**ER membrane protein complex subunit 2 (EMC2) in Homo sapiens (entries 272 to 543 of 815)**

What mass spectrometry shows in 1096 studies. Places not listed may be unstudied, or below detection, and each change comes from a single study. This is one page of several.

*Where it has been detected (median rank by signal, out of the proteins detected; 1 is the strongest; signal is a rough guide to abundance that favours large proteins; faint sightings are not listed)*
  proximal tubular epithelial cells [rank 2400 of 6400 (1 study)]
  Jurkat cells [rank 2400 of 6500 (14 studies, middle half 2100 to 2600)]
  skin fibroblasts [rank 2000 of 4400 (7 studies, 280 to 2500)]
  mobilized peripheral blood CD34+ cells [rank 2700 of 8300 (1 study)]
  iPSC-derived endothelial cells [rank 2400 of 6700 (1 study)]
  fibroblasts (Homo sapiens with human cytomegalovirus) [rank 2400 of 6600 (1 study)]
  A2780 cells [rank 2500 of 7300 (3 studies, 2200 to 3100)]
  NIH:OVCAR-3 cells [rank 2100 of 4900 (1 study)]
  MRC-5 cells (Homo sapiens with Simian adenovirus Y25 with Severe acute respiratory syndrome coronavirus 2) [rank 2300 of 5900 (1 study)]
  soleus muscle [rank 1800 of 3600 (1 study)]
  A549-ACE2 cells [rank 2200 of 5700 (3 studies, 1800 to 3100)]
  thyroid gland [rank 1900 of 4100 (2 studies, 1500 to 2300)]
  HK-2 cells (Homo sapiens with Severe acute respiratory syndrome coronavirus 2) [rank 2000 of 4300 (1 study)]
  K562 cells [rank 2300 of 6200 (18 studies, middle half 1700 to 2700)]
  breast tumor [rank 2000 of 4400 (6 studies, 1500 to 3200)]
  22Rv1 cells [rank 2200 of 5600 (6 studies, 1500 to 3200)]
  SUM159PT cells [rank 2300 of 6000 (4 studies, 1000 to 4700)]
  skeletal muscle myotubes [rank 1800 of 3400 (2 studies, 1700 to 1800)]
  colon cancer cells [rank 2400 of 6100 (1 study)]
  MV4-11 cells [rank 2400 of 6300 (6 studies, 2100 to 3500)]
  MCF7-TR cells [rank 1700 of 3100 (1 study)]
  HBEC3-KT cells [rank 2100 of 4600 (1 study)]
  trophectoderm stem cells [rank 1700 of 3000 (1 study)]
  cytotrophoblast progenitor cells [rank 1600 of 2900 (1 study)]
  bone marrow plasma cells [rank 2100 of 4900 (2 studies, 2100 to 2200)]
  blastocyst [rank 2300 of 5800 (1 study)]
  HPAF-II cells [rank 1600 of 2700 (3 studies, 1100 to 1800)]
  iPSC-derived macrophages [rank 2000 of 4500 (4 studies, 1300 to 3000)]
  kidney tubular epithelial cells [rank 2900 of 9200 (1 study)]
  KM12 cells [rank 2300 of 5500 (2 studies, 2000 to 2500)]
  Hep3B2.1-7 cells [rank 2500 of 6600 (1 study)]
  heart left ventricle [rank 2500 of 6800 (2 studies, 2100 to 2900)]
  craniopharyngioma [rank 1800 of 3600 (1 study)]
  colon organoids [rank 2700 of 7500 (1 study)]
  SW620 cells [rank 2500 of 6800 (3 studies, 2200 to 3000)]
  breast cell lines [rank 1500 of 2300 (1 study)]
  LS1034 cells [rank 2700 of 7900 (1 study)]
  Ramos cells [rank 2500 of 6600 (3 studies, 1900 to 3300)]
  kidney [rank 2000 of 4200 (4 studies, 1800 to 2600)]
  GP2d cells [rank 2400 of 6200 (1 study)]
  MDA-MB-231 cells [rank 2100 of 4700 (31 studies, middle half 1700 to 2300)]
  BLM cells [rank 2700 of 7700 (1 study)]
  AGS cells [rank 2200 of 5300 (3 studies, 1900 to 2400)]
  anterior lens capsule [rank 2300 of 5500 (1 study)]
  C-28/I2 cells [rank 1900 of 3800 (1 study)]
  alveolar type 2 epithelial cells [rank 1600 of 2600 (1 study)]
  EA.hy926 cells [rank 2700 of 7900 (2 studies, 2600 to 2900)]
  cervical squamous cell carcinoma cells [rank 2500 of 6300 (1 study)]
  temporal cortex [rank 2200 of 4800 (2 studies, 2100 to 2200)]
  bronchial epithelial cells [rank 1900 of 3600 (2 studies, 1200 to 2600)]
  HPNE cells [rank 2200 of 4900 (1 study)]
  placental villi (Homo sapiens with Zika virus) [rank 1800 of 3200 (1 study)]
  brainstem [rank 2000 of 4000 (1 study)]
  lung [rank 2700 of 7300 (4 studies, 2300 to 3200)]
  OVSAHO cells [rank 2200 of 5000 (1 study)]
  HL-60 cells [rank 2400 of 5700 (3 studies, 2000 to 3800)]
  MRC-5 cells [rank 2200 of 4700 (2 studies, 1900 to 2400)]
  IGROV1 cells [rank 2300 of 5200 (1 study)]
  A375 cells [rank 2400 of 5900 (12 studies, middle half 2200 to 2600)]
  naive pluripotent stem cells [rank 2100 of 4300 (1 study)]
  bronchial epithelial cells (Homo sapiens with Severe acute respiratory syndrome-related coronavirus) [rank 2300 of 5400 (1 study)]
  GSC456 glioblastoma stem cells [rank 2600 of 7000 (1 study)]
  sensorimotor cortex [rank 1800 of 3200 (1 study)]
  HEK293 Flp-In cells [rank 2900 of 8400 (1 study)]
  HFF-1 cells (Homo sapiens with Monkeypox virus) [rank 1700 of 3000 (1 study)]
  cancer cell lines [rank 2600 of 6900 (2 studies, 2500 to 2700)]
  iPSC-derived midbrain progenitor cells [rank 2600 of 6700 (1 study)]
  adipose-derived stem cells [rank 1800 of 3100 (1 study)]
  SQ20B cells [rank 1800 of 3200 (1 study)]
  placental villi [rank 1800 of 3200 (1 study)]
  honeycomb cyst airway [rank 1900 of 3500 (1 study)]
  prostate tumor orthograft (Homo sapiens with Mus musculus) [rank 1700 of 3000 (1 study)]
  A1847 cells [rank 2100 of 4400 (1 study)]
  OKF6/TERT1 cells [rank 2000 of 4100 (1 study)]
  EBC-1 cells [rank 2700 of 7100 (1 study)]
  SK-N-SH cells (Homo sapiens with West Nile virus) [rank 1800 of 3200 (1 study)]
  MKL-1 cells (Homo sapiens with Merkel cell polyomavirus) [rank 2000 of 3900 (1 study)]
  mesenchymal stem cells [rank 2200 of 4800 (4 studies, 840 to 3700)]
  HepaRG cells [rank 1600 of 2400 (1 study)]
  intermediate monocytes [rank 2100 of 4100 (1 study)]
  breast [rank 2500 of 5900 (3 studies, 1800 to 3900)]
  astrocytes (Homo sapiens with Human immunodeficiency virus 1 with Severe acute respiratory syndrome coronavirus 2) [rank 2400 of 5600 (1 study)]
  NALM-6 cells [rank 2900 of 8100 (1 study)]
  germinal vesicle oocytes [rank 2500 of 6000 (1 study)]
  BT-474 cells [rank 2800 of 7300 (2 studies, 2400 to 3200)]
  HT-1080 cells [rank 2300 of 5000 (5 studies, 2000 to 3500)]
  organotypic epidermis [rank 2700 of 6700 (1 study)]
  colorectal adenoma [rank 2300 of 5200 (2 studies, 1900 to 2700)]
  pancreatic tumor epithelium [rank 1800 of 3200 (1 study)]
  NCI-H1650 cells [rank 1900 of 3300 (1 study)]
  NCI-H1568 cells [rank 2800 of 7200 (1 study)]
  monocytes [rank 1700 of 2800 (3 studies, 1400 to 2400)]
  esophagus [rank 1900 of 3400 (3 studies, 1000 to 2300)]
  bone marrow mesenchymal stem cells [rank 2100 of 4000 (3 studies, 1100 to 2900)]
  hESC-derived organoids [rank 2800 of 7200 (1 study)]
  KURAMOCHI cells [rank 2300 of 5100 (1 study)]
  substantia nigra [rank 2300 of 5000 (2 studies, 2100 to 2500)]
  brain [rank 2200 of 4700 (5 studies, 1800 to 3200)]
  Hs 766T cells [rank 1700 of 2700 (1 study)]
  pancreatic stellate cells [rank 2100 of 4200 (1 study)]
  transplanted colon organoids [rank 2200 of 4700 (1 study)]
  SGBS preadipocytes [rank 1700 of 2600 (1 study)]
  SK-N-SH cells (Homo sapiens with Japanese encephalitis virus) [rank 1900 of 3200 (1 study)]
  middle temporal gyrus [rank 1900 of 3200 (1 study)]
  HD-MB03 cells [rank 2200 of 4300 (2 studies, 1800 to 2600)]
  lung tumor [rank 2500 of 5700 (4 studies, 2000 to 3000)]
  MIA PaCa-2 cells [rank 2600 of 6100 (7 studies, 2000 to 4300)]
  adipocytes [rank 2000 of 3700 (2 studies, 1900 to 2100)]
  fibroblasts (Homo sapiens with Human betaherpesvirus 5) [rank 2800 of 6900 (1 study)]
  SupT1 cells [rank 1600 of 2300 (1 study)]
  WaGa cells (Homo sapiens with Merkel cell polyomavirus) [rank 2200 of 4200 (1 study)]
  jejunal mucosa [rank 2700 of 6400 (1 study)]
  BT40 cells [rank 2300 of 4600 (1 study)]
  pancreatic ductal adenocarcinoma xenograft (Homo sapiens with Mus musculus) [rank 1800 of 2800 (1 study)]
  hematopoietic stem cells [rank 2000 of 3500 (1 study)]
  astrocytes (Homo sapiens with Severe acute respiratory syndrome coronavirus 2) [rank 2500 of 5600 (1 study)]
  OE33 cells [rank 2300 of 4600 (2 studies)]
  intestinal organoid monolayers (Homo sapiens with microbial community) [rank 2700 of 6300 (1 study)]
  prefrontal cortex [rank 3100 of 8500 (1 study)]
  blood outgrowth endothelial cells [rank 3100 of 8300 (1 study)]
  HMEC-1 cells [rank 2000 of 3300 (1 study)]
  cerebral organoids [rank 2600 of 6100 (6 studies, 1300 to 3900)]
  A549 cells (Homo sapiens with Severe acute respiratory syndrome coronavirus 2) [rank 2200 of 4100 (4 studies, 1600 to 2400)]
  high-grade glioma [rank 2300 of 4600 (1 study)]
  HLE-B3 cells [rank 2300 of 4600 (1 study)]
  colon goblet cells [rank 2800 of 6800 (1 study)]
  ileum [rank 2000 of 3500 (1 study)]
  osteoblasts [rank 2900 of 7100 (1 study)]
  liver endothelial cells [rank 3100 of 8400 (1 study)]
  SK-N-BE(2) cells (Homo sapiens with Human alphaherpesvirus 3) [rank 2600 of 5600 (1 study)]
  cerebellum [rank 2100 of 3700 (2 studies, 1800 to 2400)]
  cortical plate [rank 1700 of 2600 (1 study)]
  HCT116 cells [rank 2600 of 5800 (27 studies, middle half 2100 to 2900)]
  MDA-MB-468 cells [rank 2500 of 5400 (4 studies, 1500 to 2700)]
  pancreatic tumor [rank 3100 of 8200 (2 studies)]
  left atrium [rank 2500 of 5300 (1 study)]
  cardiac organoids [rank 2500 of 5200 (2 studies, 2100 to 2800)]
  SK-MEL-147 cells [rank 3100 of 8000 (1 study)]
  small airway [rank 1800 of 2600 (1 study)]
  cardiac microtissue [rank 2000 of 3300 (1 study)]
  cartilage chondrocytes [rank 1900 of 3100 (1 study)]
  skeletal muscle fibers [rank 1700 of 2400 (1 study)]
  THP-1 cells [rank 2600 of 5900 (12 studies, middle half 2300 to 2900)]
  oral squamous cell carcinoma [rank 2300 of 4600 (1 study)]
  myocardium [rank 1800 of 2800 (1 study)]
  143B cells [rank 2300 of 4500 (1 study)]
  MCF7 and T47D cells [rank 3000 of 7400 (1 study)]
  iPSC-derived podocytes [rank 2000 of 3400 (1 study)]
  blood neutrophils [rank 2200 of 3900 (2 studies, 1900 to 2400)]
  AC16 cells (Homo sapiens with Severe acute respiratory syndrome coronavirus 2) [rank 2300 of 4400 (1 study)]
  PL45 cells [rank 1700 of 2500 (1 study)]
  DKFZ-BT40 cells [rank 2600 of 5600 (1 study)]
  A-498 cells [rank 2500 of 5300 (2 studies, 2000 to 3100)]
  aortic endothelial cells [rank 2700 of 6100 (2 studies, 2200 to 3200)]
  cardiac endothelial cells [rank 3200 of 8400 (1 study)]
  SK-N-SH cells [rank 2000 of 3300 (1 study)]
  foreskin fibroblasts [rank 3000 of 7200 (1 study)]
  U1 cells (Homo sapiens with Human immunodeficiency virus 1) [rank 2800 of 6400 (1 study)]
  TT cells [rank 3100 of 8100 (1 study)]
  QH cells [rank 2100 of 3500 (1 study)]
  WI-38 cells [rank 1700 of 2500 (1 study)]
  C3A cells [rank 2000 of 3400 (1 study)]
  Patu-T cells [rank 1800 of 2800 (1 study)]
  right atrium [rank 2500 of 5200 (2 studies)]
  nasal epithelium ALI culture (Homo sapiens with Severe acute respiratory syndrome coronavirus 2) [rank 2300 of 4300 (1 study)]
  GAMG cells [rank 2900 of 7000 (2 studies)]
  endothelial colony forming cells [rank 3200 of 8300 (1 study)]
  SK-OV-3 cells [rank 2400 of 4800 (3 studies, 2000 to 2400)]
  bronchial epithelial cells (Homo sapiens with Severe acute respiratory syndrome coronavirus 2) [rank 2600 of 5400 (1 study)]
  low-grade serous ovarian carcinoma cell lines [rank 2600 of 5500 (1 study)]
  melanoma [rank 2700 of 6100 (2 studies, 2100 to 3400)]
  skin [rank 2500 of 5000 (4 studies, 1700 to 3600)]
  diffuse intrinsic pontine glioma cells [rank 2000 of 3300 (1 study)]
  SK-N-BE(2) cells [rank 2800 of 6600 (2 studies, 2600 to 3100)]
  cortical organoids [rank 2500 of 4900 (4 studies, 2300 to 2700)]
  KBM-7 cells [rank 3100 of 7500 (1 study)]
  metastatic pancreatic ductal adenocarcinoma tumor [rank 2900 of 7000 (1 study)]
  monocytes (Homo sapiens with Zika virus) [rank 1900 of 2800 (1 study)]
  SNU-423 cells [rank 2900 of 6600 (1 study)]
  HCC1937 cells [rank 2300 of 4100 (1 study)]
  hepatocytes [rank 2500 of 5100 (3 studies, 2300 to 2800)]
  H4 cells [rank 2500 of 5100 (1 study)]
  ventricular zone [rank 1800 of 2600 (1 study)]
  Expi293F cells [rank 2100 of 3400 (1 study)]
  UPMD2 cells [rank 2000 of 3200 (1 study)]
  platelets [rank 2100 of 3500 (4 studies, 1300 to 2200)]
  TIG-3 cells [rank 2900 of 6700 (1 study)]
  lung microvascular endothelial cells [rank 2400 of 4600 (1 study)]
  iPSC-derived neural cells [rank 3200 of 8300 (1 study)]
  PC-3 and PC-3M cells [rank 1800 of 2600 (1 study)]
  head and neck squamous cell carcinoma tumor [rank 3400 of 9200 (1 study)]
  CA1 region of hippocampus [rank 2600 of 5300 (1 study)]
  RCC4 cells [rank 2900 of 6300 (1 study)]
  SK-N-SH cells (Homo sapiens with Severe acute respiratory syndrome coronavirus 2) [rank 2400 of 4600 (1 study)]
  enteroids [rank 2900 of 6300 (1 study)]
  interventricular septum [rank 2700 of 5400 (1 study)]
  synovial fibroblasts [rank 2800 of 6000 (1 study)]
  skull [rank 2600 of 5100 (1 study)]
  293T cells [rank 2600 of 5400 (2 studies, 1800 to 3500)]
  stem cell-derived islets [rank 2500 of 4700 (1 study)]
  nasal epithelium ALI culture [rank 2400 of 4300 (1 study)]
  entorhinal cortex [rank 2500 of 4800 (1 study)]
  patient-derived glioblastoma cells [rank 2300 of 4100 (1 study)]
  Ishikawa cells [rank 2700 of 5400 (2 studies, 1800 to 3500)]
  low-density neutrophils [rank 2100 of 3200 (1 study)]
  RPTEC/TERT1 cells [rank 2300 of 4000 (1 study)]
  mitral valve [rank 2000 of 3000 (1 study)]
  KM12L4a cells [rank 2700 of 5600 (1 study)]
  RPE1 cells [rank 2500 of 4600 (3 studies, 2000 to 3100)]
  embryonic stem cells [rank 3100 of 7100 (6 studies, 1300 to 4300)]
  1321N1 cells [rank 3800 of 11000 (1 study)]
  hepatocyte spheroids [rank 2100 of 3400 (2 studies, 1800 to 2400)]
  451Lu cells [rank 2300 of 4000 (1 study)]
  PNT1A cells [rank 2700 of 5300 (1 study)]
  LNCaP AI cells [rank 3000 of 6700 (1 study)]
  pancreatic stroma [rank 2700 of 5300 (1 study)]
  MAST109 cells [rank 3400 of 8700 (1 study)]
  myoblasts (Homo sapiens with Zika virus) [rank 2100 of 3300 (1 study)]
  AsPC-1 cells [rank 3000 of 6700 (1 study)]
  pancreatic neuroendocrine neoplasm [rank 3100 of 7000 (1 study)]
  peripheral blood leukemia cells [rank 2800 of 5600 (3 studies, 2400 to 3000)]
  endothelial cells [rank 2400 of 4300 (1 study)]
  cultured adipocytes [rank 2900 of 6000 (1 study)]
  muscle-tendon tissue [rank 2000 of 3000 (1 study)]
  KGN cells [rank 2400 of 4100 (3 studies, 1800 to 2600)]
  neuroblastoma cells [rank 2300 of 3800 (1 study)]
  brain endothelial cells [rank 3400 of 8500 (1 study)]
  hippocampus [rank 2700 of 5300 (1 study)]
  blood [rank 2200 of 3400 (1 study)]
  pericytes [rank 3000 of 6500 (1 study)]
  MM.1S cells [rank 2800 of 5600 (8 studies, middle half 2500 to 3000)]
  lung endothelial cells [rank 3400 of 8500 (1 study)]
  myoblasts [rank 2200 of 3400 (1 study)]
  A673 cells [rank 2900 of 5900 (2 studies, 2800 to 3000)]
  BxPC-3 cells [rank 2200 of 3400 (2 studies)]
  glioblastoma primary cells [rank 2100 of 3200 (1 study)]
  U-937 cells [rank 2900 of 6100 (4 studies, 1600 to 3700)]
  hippocampal graft (Homo sapiens with Mus musculus) [rank 3300 of 7600 (1 study)]
  bone marrow mesenchymal progenitor cells [rank 2200 of 3500 (1 study)]
  mature monocyte-derived dendritic cells (Homo sapiens with human herpesvirus 2) [rank 2300 of 3800 (1 study)]
  PeTa cells [rank 2300 of 3700 (1 study)]
  monocyte-derived mature dendritic cells [rank 2300 of 3900 (1 study)]
  kidney endothelial cells [rank 3500 of 8500 (1 study)]
  lymphoblastoid cells [rank 2300 of 3600 (2 studies, 1900 to 2700)]
  osteosarcoma cells [rank 3200 of 7100 (1 study)]
  iPSC-derived retinal pigment epithelium [rank 3300 of 7600 (1 study)]
  monocyte-derived mature dendritic cells (Homo sapiens with Human alphaherpesvirus 2) [rank 2400 of 3900 (1 study)]
  A549 cells (Homo sapiens with Simian adenovirus Y25 with Severe acute respiratory syndrome coronavirus 2) [rank 3000 of 6400 (1 study)]
  Huh7 cells (Homo sapiens with Severe acute respiratory syndrome coronavirus 2) [rank 2900 of 5900 (2 studies, 2300 to 3500)]
  H226 cells [rank 2100 of 3100 (1 study)]
  SNU-C5 cells (Homo sapiens with Escherichia coli) [rank 3600 of 9100 (1 study)]
  monocyte-derived mature dendritic cells (Homo sapiens with Human alphaherpesvirus 1) [rank 2400 of 3900 (1 study)]
  SKOV3-IP1 cells [rank 3000 of 6300 (1 study)]
  frontal cortex [rank 2800 of 5300 (2 studies, 2500 to 3100)]
  HFFF-TERT fibroblasts (Homo sapiens with human cytomegalovirus) [rank 2900 of 5800 (1 study)]
  occipital cortex [rank 2400 of 3800 (1 study)]
  dental pulp stem cells [rank 2500 of 4400 (1 study)]
  pancreatic cancer cells [rank 3000 of 6300 (3 studies, 1200 to 3200)]
  epidermis of skin equivalent [rank 2300 of 3700 (1 study)]
  AMO-1 cells [rank 2800 of 5300 (1 study)]
  LM2 cells [rank 3300 of 7400 (1 study)]
  Mast97 cells [rank 3600 of 8700 (1 study)]
  KCNR cells [rank 3600 of 8700 (1 study)]
  OMM2.5 cells [rank 2200 of 3400 (1 study)]
  ECRF24 cells [rank 2200 of 3300 (1 study)]
  MUTZ-3 cells [rank 2500 of 4200 (1 study)]
  pericytes (Homo sapiens with Human immunodeficiency virus 1 with Severe acute respiratory syndrome coronavirus 2) [rank 3100 of 6500 (1 study)]
  premotor cortex [rank 2400 of 3700 (1 study)]
  colon mucosa [rank 2700 of 4900 (1 study)]
  giant cell tumor of bone cells [rank 3300 of 7000 (1 study)]
  kidney tubulointerstitium [rank 3200 of 6800 (1 study)]
  SW48 cells [rank 2300 of 3400 (1 study)]